# thimet oligopeptidase (XP_424048.3), Gallus gallus

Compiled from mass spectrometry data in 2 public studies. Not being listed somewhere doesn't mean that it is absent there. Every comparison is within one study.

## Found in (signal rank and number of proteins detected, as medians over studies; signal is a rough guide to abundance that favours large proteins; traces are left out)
DF-1 cells (Gallus gallus with Infectious bursal disease virus)	#320 of 2900 (1 study)
DF-1 cells	#340 of 2800 (1 study)
egg tooth	#260 of 1400 (1 study)
upper beak epithelium	#270 of 1500 (1 study)